== SCPL5, Serine carboxypeptidase-like 5 in Arabidopsis thaliana ==

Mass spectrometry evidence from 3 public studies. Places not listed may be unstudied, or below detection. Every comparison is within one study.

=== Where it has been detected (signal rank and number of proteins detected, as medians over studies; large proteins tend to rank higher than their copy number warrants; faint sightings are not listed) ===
  dry seed	no. 1800 of 2800 (1 study)
  seed	no. 3700 of 7800 (1 study)

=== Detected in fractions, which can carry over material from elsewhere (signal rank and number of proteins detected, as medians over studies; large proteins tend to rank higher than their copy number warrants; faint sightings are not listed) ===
  seed, polysomes	no. 540 of 6400 (1 study)
  seed, monosomes	no. 910 of 5900 (1 study)

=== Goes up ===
  seeds of Arabidopsis thaliana accession Cvi-0 vs seeds of Arabidopsis thaliana accession Col-0; Cvi-0 vs Col-0, imbibed seeds, monosomal fraction: 3.3× (n=3)